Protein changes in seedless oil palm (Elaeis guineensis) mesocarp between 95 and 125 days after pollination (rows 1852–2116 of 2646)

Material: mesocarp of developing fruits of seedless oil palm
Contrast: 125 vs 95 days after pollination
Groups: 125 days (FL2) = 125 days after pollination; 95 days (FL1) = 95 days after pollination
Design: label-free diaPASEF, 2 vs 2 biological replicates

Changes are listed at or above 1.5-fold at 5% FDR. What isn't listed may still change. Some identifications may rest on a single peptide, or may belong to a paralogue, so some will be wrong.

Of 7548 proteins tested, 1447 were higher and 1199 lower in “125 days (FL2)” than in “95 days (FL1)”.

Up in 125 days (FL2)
id	protein	factor	replicates agreeing
ncbi_105053892	XP_010933528.1 dynamin-related protein 1E	1.8x	2/2
ncbi_105046546	XP_010923464.1 protein unc-13 homolog isoform X1	1.8x	2/2
ncbi_105048741	XP_010926477.1 tubulin beta-5 chain	1.8x	2/2
ncbi_105058599	XP_010939872.1 peroxiredoxin Q, chloroplastic	1.8x	2/2
ncbi_105040392	XP_010915202.1 elongation factor 2	1.8x	2/2
ncbi_105038022	XP_010911995.2 LOW QUALITY PROTEIN: glycerol-3-phosphate acyltransferase 9	1.8x	2/2
ncbi_105047024	XP_010924102.1 26S proteasome regulatory subunit S10B homolog B	1.8x	2/2
ncbi_105053950	XP_010933599.1 COP9 signalosome complex subunit 7 isoform X1	1.8x	2/2
ncbi_105053174	XP_010932535.1 alpha,alpha-trehalose-phosphate synthase	1.8x	2/2
ncbi_105031965	XP_010904571.1 actin-related protein 9	1.8x	2/2
ncbi_105054899	XP_010934831.1 acyl-CoA-binding domain-containing protein 4	1.8x	2/2
ncbi_105051380	XP_010930088.1 ribulose-1,5 bisphosphate carboxylase/oxygenase large subunit N-methyltransferase, chloroplastic isoform X1	1.8x	2/2
ncbi_105051556	XP_010930359.1 GDSL esterase/lipase At3g26430	1.8x	2/2
ncbi_105056562	XP_019710058.1 cullin-3A isoform X1	1.8x	2/2
ncbi_105032531	XP_029116829.1 brefeldin A-inhibited guanine nucleotide-exchange protein 5 isoform X1	1.8x	2/2
ncbi_105043472	XP_010919333.1 serine/threonine-protein kinase sid1 isoform X1	1.8x	2/2
ncbi_105053516	XP_010933014.1 syntaxin-22	1.8x	2/2
ncbi_105040423	XP_010915235.1 histone deacetylase 2 isoform X1	1.8x	2/2
ncbi_105045817	XP_019705855.1 elongation factor 1-alpha isoform X1	1.8x	2/2
ncbi_105050551	XP_019707886.1 uncharacterized protein LOC105050551 isoform X1	1.8x	2/2
ncbi_105055402	XP_010935500.1 basic proline-rich protein isoform X1	1.8x	2/2
ncbi_105051517	XP_010930304.1 outer envelope pore protein 37, chloroplastic isoform X1	1.8x	2/2
ncbi_105059874	XP_010941664.1 probable gamma-aminobutyrate transaminase 3, mitochondrial	1.8x	2/2
ncbi_105050353	XP_010928626.1 RNA-binding protein with multiple splicing 2 isoform X1	1.8x	2/2
ncbi_105051226	XP_010929852.1 protein FLX-like 3	1.8x	2/2
ncbi_105042823	XP_010918463.1 LOW QUALITY PROTEIN: vacuolar-sorting protein BRO1	1.8x	2/2
ncbi_105048631	XP_010926301.1 tubulin-folding cofactor C	1.8x	2/2
ncbi_105037449	XP_029118284.1 valine--tRNA ligase, mitochondrial 1 isoform X1	1.8x	2/2
ncbi_105060565	XP_010942636.1 vacuolar protein-sorting-associated protein 11 homolog	1.8x	2/2
ncbi_105060636	XP_010942726.1 ERAD-associated E3 ubiquitin-protein ligase HRD1	1.8x	2/2
ncbi_105040210	XP_010914940.1 serine-threonine kinase receptor-associated protein	1.8x	2/2
ncbi_105039690	XP_010914244.1 cytochrome P450 97B2, chloroplastic	1.8x	2/2
ncbi_105053458	XP_010932918.2 LOW QUALITY PROTEIN: putative vesicle-associated membrane protein 726	1.8x	2/2
ncbi_105058462	XP_010939708.1 protein DMR6-LIKE OXYGENASE 2 isoform X1	1.8x	2/2
ncbi_105053168	XP_010932529.1 LOW QUALITY PROTEIN: nicastrin	1.8x	2/2
ncbi_105040529	XP_010915393.1 40S ribosomal protein S24-1	1.8x	2/2
ncbi_105040209	XP_010914939.2 26S proteasome regulatory subunit 8 homolog A	1.8x	2/2
ncbi_105044388	XP_010920566.1 oxysterol-binding protein-related protein 3C isoform X1	1.7x	2/2
ncbi_105038354	XP_010912443.1 thioredoxin Y, chloroplastic	1.7x	2/2
ncbi_105032145	XP_010904809.1 acyl-CoA-binding domain-containing protein 6 isoform X1	1.7x	2/2
ncbi_105039121	XP_010913434.1 actin-related protein 2/3 complex subunit 2A	1.7x	2/2
ncbi_105052750	XP_010931990.1 2-isopropylmalate synthase A	1.7x	2/2
ncbi_105037252	XP_029118147.1 N-(5'-phosphoribosyl)anthranilate isomerase 1, chloroplastic	1.7x	2/2
ncbi_105050212	XP_010928445.1 CDK5RAP3-like protein isoform X1	1.7x	2/2
ncbi_105054053	XP_010933744.1 CDPK-related kinase 3 isoform X1	1.7x	2/2
ncbi_105049676	XP_010927713.1 conserved oligomeric Golgi complex subunit 2 isoform X1	1.7x	2/2
ncbi_105054843	XP_010934765.1 uncharacterized protein LOC105054843	1.7x	2/2
ncbi_105057650	XP_010938623.1 adenosine deaminase-like protein	1.7x	2/2
ncbi_105061301	XP_010943608.1 cysteine proteinase 1	1.7x	2/2
ncbi_105047156	XP_010924264.1 40S ribosomal protein S23	1.7x	2/2
ncbi_105050655	XP_010929062.1 serine/threonine-protein phosphatase 2A 65 kDa regulatory subunit A beta isoform	1.7x	2/2
ncbi_105051500	XP_029122424.1 glutamine-dependent NAD(+) synthetase isoform X1	1.7x	2/2
ncbi_105038997	XP_010913256.1 aspartyl protease family protein At5g10770	1.7x	2/2
ncbi_105031985	XP_019701697.2 putative clathrin assembly protein At5g35200	1.7x	2/2
ncbi_105039193	XP_010913565.1 uncharacterized protein LOC105039193 isoform X1	1.7x	2/2
ncbi_105040011	XP_010914681.1 uncharacterized protein LOC105040011	1.7x	2/2
ncbi_105037879	XP_010911803.1 zinc protease PQQL-like isoform X1	1.7x	2/2
ncbi_105061368	XP_010943692.1 NADH--cytochrome b5 reductase 1	1.7x	2/2
ncbi_105058757	XP_010940092.1 isoflavone reductase-like protein	1.7x	2/2
ncbi_105054837	XP_029123361.1 oxalate--CoA ligase isoform X1	1.7x	2/2
ncbi_105053181	XP_010932552.1 glutamine synthetase nodule isozyme	1.7x	2/2
ncbi_105044748	XP_010921046.1 sorting nexin 2B	1.7x	2/2
ncbi_105054100	XP_010933825.1 calcium-binding protein KIC	1.7x	2/2
ncbi_105058982	XP_010940385.1 pyruvate kinase, cytosolic isozyme	1.7x	2/2
ncbi_105032435	XP_010905189.1 6-phosphogluconate dehydrogenase, decarboxylating 1, chloroplastic	1.7x	2/2
ncbi_105038400	XP_029118392.1 cleavage stimulating factor 64 isoform X1	1.7x	2/2
ncbi_105048922	XP_010926713.1 dynamin-related protein 3A	1.7x	2/2
ncbi_105054467	XP_010934284.1 protein disulfide isomerase pTAC5, chloroplastic	1.7x	2/2
ncbi_105049206	XP_010927077.1 ruBisCO large subunit-binding protein subunit alpha isoform X1	1.7x	2/2
ncbi_105036351	XP_010909429.2 chloroplastic import inner membrane translocase subunit HP30-2-like	1.7x	2/2
ncbi_105042560	XP_010918136.1 aconitate hydratase, cytoplasmic	1.7x	2/2
ncbi_105033598	XP_010906765.1 adenylosuccinate synthetase, chloroplastic	1.7x	2/2
ncbi_105057218	XP_010938036.1 uncharacterized protein LOC105057218	1.7x	2/2
ncbi_105049454	XP_010927400.1 polypyrimidine tract-binding protein homolog 3	1.7x	2/2
ncbi_105058717	XP_010940036.1 histidinol-phosphate aminotransferase, chloroplastic	1.7x	2/2
ncbi_105033314	XP_010906354.2 LOW QUALITY PROTEIN: protein YABBY 2	1.7x	2/2
ncbi_105037055	XP_010911059.2 polyadenylate-binding protein RBP45	1.7x	2/2
ncbi_105043353	XP_010919171.1 4-hydroxy-tetrahydrodipicolinate synthase, chloroplastic isoform X1	1.7x	2/2
ncbi_105052340	XP_019708948.1 2,3-bisphosphoglycerate-independent phosphoglycerate mutase	1.7x	2/2
ncbi_105051182	XP_019708342.1 norbelladine 4'-O-methyltransferase	1.7x	2/2
ncbi_105050075	XP_010928237.1 pyrophosphate--fructose 6-phosphate 1-phosphotransferase subunit beta	1.7x	2/2
ncbi_105061084	XP_010943339.1 UDP-glycosyltransferase 89B2	1.7x	2/2
ncbi_105044361	XP_010920526.1 protein TOC75-3, chloroplastic	1.7x	2/2
ncbi_105055033	XP_010935031.1 lon protease homolog 2, peroxisomal	1.7x	2/2
ncbi_105051761	XP_010930655.1 2-oxoisovalerate dehydrogenase subunit alpha 2, mitochondrial isoform X1	1.7x	2/2
ncbi_105044205	XP_010920326.1 DExH-box ATP-dependent RNA helicase DExH1 isoform X1	1.7x	2/2
ncbi_105057156	NP_001306843.1 UDP-arabinopyranose mutase 1	1.7x	2/2
ncbi_105033128	XP_010906102.1 pentatricopeptide repeat-containing protein At1g61870, mitochondrial	1.7x	2/2
ncbi_105055740	XP_010936000.1 transcriptional corepressor LEUNIG_HOMOLOG isoform X1	1.7x	2/2
ncbi_105052971	XP_010932263.1 glycosyl hydrolase 5 family protein	1.7x	2/2
ncbi_105043682	XP_010919639.1 autophagy-related protein 3	1.7x	2/2
ncbi_105051379	XP_010930087.1 exocyst complex component 5	1.7x	2/2
ncbi_105043471	XP_010919331.1 uncharacterized protein LOC105043471	1.7x	2/2
ncbi_105049140	XP_010927007.1 T-complex protein 1 subunit epsilon	1.7x	2/2
ncbi_105033300	XP_029117111.1 soluble inorganic pyrophosphatase isoform X1	1.7x	2/2
ncbi_105050328	XP_010928603.1 aldehyde dehydrogenase family 2 member B7, mitochondrial	1.7x	2/2
ncbi_105061003	XP_010943212.1 protein MRG1 isoform X1	1.7x	2/2
ncbi_105041314	XP_010916537.1 importin-4	1.7x	2/2
ncbi_105043728	XP_010919697.1 LOW QUALITY PROTEIN: 3-isopropylmalate dehydratase small subunit 3-like	1.7x	2/2
ncbi_109504923	XP_019701953.1 uncharacterized protein LOC109504923	1.7x	2/2
ncbi_105038005	XP_029117484.1 actin-3-like isoform X1	1.7x	2/2
ncbi_105060973	XP_010943184.1 COP9 signalosome complex subunit 4	1.7x	2/2
ncbi_105059435	XP_010941028.1 uncharacterized protein LOC105059435	1.7x	2/2
ncbi_105060985	XP_010943195.1 DNA-directed RNA polymerases II, IV and V subunit 3 isoform X1	1.7x	2/2
ncbi_105044901	XP_010921286.1 protein NCA1	1.7x	2/2
ncbi_105044809	NP_001306839.1 superoxide dismutase	1.7x	2/2
ncbi_105058029	XP_010939097.2 3-oxo-Delta(4,5)-steroid 5-beta-reductase	1.7x	2/2
ncbi_105034012	XP_010907335.1 ferredoxin--NADP reductase, root isozyme, chloroplastic isoform X1	1.7x	2/2
ncbi_105050839	XP_010929321.1 coatomer subunit beta-1	1.7x	2/2
ncbi_105051726	XP_010930605.2 probable thiamine biosynthetic bifunctional enzyme, chloroplastic	1.7x	2/2
ncbi_105055932	XP_010936271.1 phosphatidylinositol transfer protein 3 isoform X1	1.7x	2/2
ncbi_105035492	XP_010909367.1 dnaJ protein ERDJ2	1.7x	2/2
ncbi_105040568	XP_010915451.1 serine/threonine-protein phosphatase 5	1.7x	2/2
ncbi_105032608	XP_010905393.1 26S proteasome non-ATPase regulatory subunit 14 homolog isoform X1	1.7x	2/2
ncbi_105042729	XP_010918331.1 uncharacterized protein LOC105042729	1.7x	2/2
ncbi_105044914	XP_010921303.1 mediator of RNA polymerase II transcription subunit 27	1.7x	2/2
ncbi_105032397	XP_010905143.1 chloroplast envelope quinone oxidoreductase homolog	1.7x	2/2
ncbi_105041991	XP_010917384.1 E3 ubiquitin-protein ligase AIP2	1.7x	2/2
ncbi_105043706	XP_010919668.1 uncharacterized Rho GTPase-activating protein At5g61530	1.7x	2/2
ncbi_105034465	XP_010907949.1 uncharacterized protein LOC105034465 isoform X1	1.7x	2/2
ncbi_105038944	XP_010913179.1 uncharacterized protein LOC105038944	1.7x	2/2
ncbi_105039811	XP_010914392.1 pentatricopeptide repeat-containing protein At4g35850, mitochondrial	1.7x	2/2
ncbi_105032929	XP_010905827.1 plastid-lipid-associated protein 6, chloroplastic	1.7x	2/2
ncbi_105053008	XP_010932308.1 stromal 70 kDa heat shock-related protein, chloroplastic	1.7x	2/2
ncbi_105043170	XP_029119809.1 poly	1.7x	2/2
ncbi_105047601	XP_010924894.1 importin subunit beta-1	1.7x	2/2
ncbi_105042456	XP_010917987.1 uncharacterized protein LOC105042456 isoform X1	1.7x	2/2
ncbi_105054912	XP_010934857.1 phosphomannomutase	1.7x	2/2
ncbi_105056781	XP_019709924.1 small heat shock protein, chloroplastic isoform X1	1.7x	2/2
ncbi_105034613	XP_010908130.1 ubiquitin carboxyl-terminal hydrolase 9	1.7x	2/2
ncbi_105038619	XP_010912784.1 probable diaminopimelate decarboxylase, chloroplastic	1.7x	2/2
ncbi_105039684	XP_010914230.1 uncharacterized protein LOC105039684 isoform X1	1.7x	2/2
ncbi_105055289	XP_010935376.1 ras-related protein RHN1 isoform X1	1.7x	2/2

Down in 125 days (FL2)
id	description	factor	replicates agreeing
ncbi_105053920	XP_010933561.1 light-harvesting complex-like protein 3 isotype 1, chloroplastic	1.8x	2/2
ncbi_105041276	XP_010916473.1 60S ribosomal protein L26-2	1.8x	2/2
ncbi_105044657	XP_010920927.1 uncharacterized protein LOC105044657	1.8x	2/2
ncbi_105045585	XP_010922235.1 probable calcium-binding protein CML49	1.8x	2/2
ncbi_105044356	XP_010920519.1 transcription initiation factor IIA subunit 1 isoform X1	1.8x	2/2
ncbi_105034960	XP_010908620.1 LOW QUALITY PROTEIN: membrin-11	1.8x	2/2
ncbi_105034676	XP_010908258.1 uncharacterized protein LOC105034676 isoform X1	1.8x	2/2
ncbi_105055047	XP_010935046.1 ER lumen protein-retaining receptor erd-2.2	1.8x	2/2
ncbi_105047187	XP_010924305.1 60S acidic ribosomal protein P2A	1.8x	2/2
ncbi_105053932	XP_010933572.1 dol-P-Man:Man(7)GlcNAc(2)-PP-Dol alpha-1,6-mannosyltransferase isoform X1	1.8x	2/2
ncbi_105059393	XP_010940969.1 probable calcium-binding protein CML7	1.8x	2/2
ncbi_105058958	XP_010940350.1 lysine-specific demethylase JMJ25	1.8x	2/2
ncbi_105055180	XP_010935231.1 protein starmaker isoform X1	1.8x	2/2
ncbi_109506733	XP_019710950.1 uncharacterized protein LOC109506733	1.8x	2/2
ncbi_105061014	XP_010943226.1 probable carboxylesterase Os04g0669500	1.8x	2/2
ncbi_105055164	XP_010935208.1 GDSL esterase/lipase At4g16230 isoform X1	1.8x	2/2
ncbi_105050036	XP_029121928.1 WPP domain-interacting protein 2 isoform X1	1.8x	2/2
ncbi_105059925	XP_010941742.1 histone H2AX	1.8x	2/2
ncbi_105032412	XP_010905161.1 40S ribosomal protein S8	1.8x	2/2
ncbi_109505491	XP_019703820.1 uncharacterized protein LOC109505491	1.8x	2/2
ncbi_105055124	XP_010935150.1 peroxidase 64	1.8x	2/2
ncbi_105048643	XP_010926331.1 cytochrome c oxidase subunit 6b-1	1.8x	2/2
ncbi_105041236	XP_010916410.1 uncharacterized protein LOC105041236	1.8x	2/2
ncbi_105046839	XP_010923875.1 glucan endo-1,3-beta-glucosidase 1	1.8x	2/2
ncbi_105032743	XP_010905583.1 uncharacterized protein LOC105032743	1.8x	2/2
ncbi_105045149	XP_010921619.1 sucrose synthase 4	1.8x	2/2
ncbi_105033358	XP_010906422.1 uncharacterized protein LOC105033358	1.8x	2/2
ncbi_105051134	XP_029122574.1 protein BONZAI 1	1.8x	2/2
ncbi_105052722	XP_010931947.1 uncharacterized protein LOC105052722	1.8x	2/2
ncbi_105038308	XP_010912374.1 NDR1/HIN1-like protein 1	1.8x	2/2
ncbi_105035972	XP_010909990.1 probable zinc metalloprotease EGY1, chloroplastic isoform X1	1.8x	2/2
ncbi_105039949	XP_010914583.1 huntingtin-interacting protein K	1.8x	2/2
ncbi_105054260	XP_010934050.1 RRP15-like protein	1.7x	2/2
ncbi_105040189	XP_010914910.1 mitogen-activated protein kinase kinase 1	1.7x	2/2
ncbi_105042469	XP_010918003.1 aspartic proteinase NANA, chloroplast	1.7x	2/2
ncbi_105043551	XP_010919426.1 subtilisin-like protease SBT1.2	1.7x	2/2
ncbi_105060629	XP_010942717.1 late embryogenesis abundant protein At5g17165 isoform X1	1.7x	2/2
ncbi_105043251	XP_010919027.1 peroxidase 5-like	1.7x	2/2
ncbi_105053658	XP_010933211.3 photosystem II reaction center PSB28 protein, chloroplastic	1.7x	2/2
ncbi_105032407	XP_019705824.1 uncharacterized protein LOC105032407	1.7x	2/2
ncbi_105042532	XP_010918091.1 60S ribosomal protein L13-1	1.7x	2/2
ncbi_105053063	XP_010932385.1 uncharacterized protein LOC105053063	1.7x	2/2
ncbi_105043802	XP_010919818.1 LOW QUALITY PROTEIN: poly(U)-specific endoribonuclease-A	1.7x	2/2
ncbi_105036853	XP_010910880.2 probable beta-1,4-xylosyltransferase IRX10	1.7x	2/2
ncbi_105042875	XP_010918528.1 salutaridine reductase isoform X1	1.7x	2/2
ncbi_105036593	XP_010910645.1 probable uridine nucleosidase 2	1.7x	2/2
ncbi_105051856	XP_010930795.1 protein disulfide isomerase-like 5-2	1.7x	2/2
ncbi_105036614	XP_010910668.1 uncharacterized protein At5g48480	1.7x	2/2
ncbi_105047667	XP_010925003.1 phospholipase A1-II 5	1.7x	2/2
ncbi_105046032	XP_010922817.1 unknown protein 1	1.7x	2/2
ncbi_105060862	XP_010943015.1 tuliposide A-converting enzyme 2, chloroplastic	1.7x	2/2
ncbi_105047683	XP_010925023.1 putative uncharacterized protein YDL057W isoform X1	1.7x	2/2
ncbi_105044991	XP_029120409.1 GPN-loop GTPase QQT2 isoform X1	1.7x	2/2
ncbi_105056200	XP_010936615.1 uncharacterized protein LOC105056200	1.7x	2/2
ncbi_105042161	XP_010917572.1 protein YLS3	1.7x	2/2
ncbi_105040913	XP_010915964.1 heme-binding protein 2	1.7x	2/2
ncbi_105045325	XP_010921864.1 nucleolar protein 56	1.7x	2/2
ncbi_105045664	XP_010922329.1 glucan endo-1,3-beta-glucosidase	1.7x	2/2
ncbi_105036301	XP_010910369.1 SUN domain-containing protein 4 isoform X1	1.7x	2/2
ncbi_105042431	XP_019704858.1 nuclear pore complex protein NUP1 isoform X1	1.7x	2/2
ncbi_105060992	XP_010943201.1 sodium/proton antiporter 2	1.7x	2/2
ncbi_105058383	XP_010939603.1 membrane-anchored ubiquitin-fold protein 3 isoform X1	1.7x	2/2
ncbi_105033545	XP_010906711.1 transcriptional repressor ILP1	1.7x	2/2
ncbi_105054574	XP_010934410.2 uncharacterized protein LOC105054574 isoform X1	1.7x	2/2
ncbi_105052291	XP_010931358.1 non-specific lipid-transfer protein 1	1.7x	2/2
ncbi_105039305	XP_010913715.1 putative peptidyl-tRNA hydrolase PTRHD1	1.7x	2/2
ncbi_105041339	XP_010916574.1 eukaryotic translation initiation factor 5B isoform X1	1.7x	2/2
ncbi_105039314	XP_010913727.1 GATA transcription factor 17	1.7x	2/2
ncbi_105057088	XP_029123950.1 phosphoinositide phospholipase C 2	1.7x	2/2
ncbi_105058008	XP_010939062.1 eukaryotic translation initiation factor 5A	1.7x	2/2
ncbi_105033209	XP_010906206.1 protein DEK isoform X1	1.7x	2/2
ncbi_105051555	XP_010930358.1 glutathione S-transferase zeta class	1.7x	2/2
ncbi_105035820	XP_010909818.1 NDR1/HIN1-like protein 12	1.7x	2/2
ncbi_105052110	XP_010931117.1 beta-fructofuranosidase, insoluble isoenzyme 3	1.7x	2/2
ncbi_105048876	XP_029121508.1 ras-related protein RABA5e isoform X1	1.7x	2/2
ncbi_105047653	XP_010924984.1 protein decapping 5 isoform X1	1.7x	2/2
ncbi_105057830	XP_010938839.1 ATP synthase mitochondrial F1 complex assembly factor 2	1.7x	2/2
ncbi_105046234	XP_029120746.1 high mobility group B protein 1	1.7x	2/2
ncbi_105046430	XP_010923314.1 protein EARLY FLOWERING 5	1.7x	2/2
ncbi_105046292	XP_010923146.1 uncharacterized protein LOC105046292	1.7x	2/2
ncbi_105046698	XP_019706932.1 suppressor protein SRP40 isoform X1	1.7x	2/2
ncbi_105033669	XP_010906860.1 transcription initiation factor TFIID subunit 5 isoform X1	1.7x	2/2
ncbi_105038035	XP_019704200.1 protein S-acyltransferase 8	1.7x	2/2
ncbi_105052098	XP_010931107.1 disease resistance protein SUMM2	1.7x	2/2
ncbi_105058157	XP_010939294.1 AP-3 complex subunit sigma	1.7x	2/2
ncbi_105050527	XP_010928893.1 uncharacterized protein LOC105050527	1.7x	2/2
ncbi_105055030	XP_010935025.1 probable ADP-ribosylation factor GTPase-activating protein AGD8 isoform X1	1.7x	2/2
ncbi_105055675	XP_010935899.1 60S ribosomal protein L4	1.7x	2/2
ncbi_105040170	XP_010914878.1 ribosome biogenesis regulatory protein homolog	1.7x	2/2
ncbi_105053795	XP_010933385.1 SKP1-like protein 12	1.7x	2/2
ncbi_105047384	XP_010924600.1 multiprotein-bridging factor 1b	1.7x	2/2
ncbi_105032925	XP_010905822.1 60S ribosomal protein L14-1 isoform X1	1.7x	2/2
ncbi_105052896	XP_010932178.1 40S ribosomal protein S15	1.7x	2/2
ncbi_105035172	XP_010908922.1 protein CDI	1.7x	2/2
ncbi_105043031	XP_010918725.1 mitochondrial inner membrane protease subunit 2 isoform X1	1.7x	2/2
ncbi_105038508	XP_010912634.1 dirigent protein 2	1.7x	2/2
ncbi_105048331	XP_010925924.1 putative ubiquitin-conjugating enzyme E2 38	1.7x	2/2
ncbi_105050221	XP_010928455.1 60S ribosomal protein L6	1.7x	2/2
ncbi_105047682	XP_010925022.1 heterogeneous nuclear ribonucleoprotein Q isoform X1	1.7x	2/2
ncbi_105051262	XP_010929911.1 tRNA wybutosine-synthesizing protein 2/3/4 isoform X1	1.7x	2/2
ncbi_105048713	XP_010926433.2 vacuolar protein sorting-associated protein 9A	1.7x	2/2
ncbi_105036144	XP_010910192.1 protein FRIGIDA	1.7x	2/2
ncbi_105034770	XP_029117547.1 serine/threonine-protein kinase CTR1 isoform X1	1.7x	2/2
ncbi_105055845	XP_029123638.1 serine carboxypeptidase-like 1 isoform X2	1.7x	2/2
ncbi_105041067	XP_010916160.1 uncharacterized protein LOC105041067	1.7x	2/2
ncbi_105045502	XP_010922102.1 SNF1-related protein kinase regulatory subunit beta-1 isoform X1	1.7x	2/2
ncbi_105050338	XP_029121996.1 heat shock factor-binding protein isoform X1	1.7x	2/2
ncbi_105042126	XP_019704821.1 splicing factor-like protein 1	1.7x	2/2
ncbi_105055736	XP_010935996.1 phosphopantetheine adenylyltransferase 1	1.7x	2/2
ncbi_105038408	XP_010912515.1 dirigent protein 19	1.7x	2/2
ncbi_105055726	XP_010935980.2 uncharacterized protein LOC105055726	1.7x	2/2
ncbi_105054518	XP_010934349.1 uncharacterized protein LOC105054518	1.7x	2/2
ncbi_105038450	XP_019703286.1 cytochrome b-c1 complex subunit 6	1.7x	2/2
ncbi_109506465	XP_019709589.1 mediator of RNA polymerase II transcription subunit 15a-like	1.7x	2/2
ncbi_105038565	XP_019701383.1 uncharacterized protein LOC105038565	1.7x	2/2
ncbi_105038358	XP_010912447.1 60S ribosomal protein L3	1.7x	2/2
ncbi_105048663	XP_010926358.1 protein CutA 1, chloroplastic	1.7x	2/2
ncbi_105060524	XP_010942580.2 DNA-directed RNA polymerases I and III subunit rpac1	1.7x	2/2
ncbi_105037971	XP_010911919.1 ras-related protein RIC1	1.7x	2/2
ncbi_105032996	XP_010905908.1 inositol-3-phosphate synthase	1.7x	2/2
ncbi_105058159	XP_010939296.1 uncharacterized protein LOC105058159	1.7x	2/2
ncbi_105034144	XP_010907494.1 UDP-sulfoquinovose synthase, chloroplastic	1.7x	2/2
ncbi_105042941	XP_010918620.1 RGG repeats nuclear RNA binding protein A	1.7x	2/2
ncbi_105036044	XP_010910081.1 defensin Ec-AMP-D2	1.7x	2/2
ncbi_105037730	XP_010911662.2 peroxidase 5-like	1.7x	2/2
ncbi_105038531	XP_010912668.2 single-stranded DNA-binding protein WHY2, mitochondrial	1.7x	2/2
ncbi_105054856	XP_010934774.1 uncharacterized protein LOC105054856	1.7x	2/2
ncbi_105060496	XP_010942537.1 E3 ubiquitin-protein ligase RGLG2	1.7x	2/2
ncbi_105048882	XP_010926660.1 HMG-Y-related protein A	1.7x	2/2
ncbi_105050571	XP_010928956.1 heme-binding-like protein At3g10130, chloroplastic	1.7x	2/2
ncbi_105049292	XP_010927200.1 60S acidic ribosomal protein P3	1.7x	2/2
ncbi_105059074	XP_010940538.1 50S ribosomal protein L9, chloroplastic	1.7x	2/2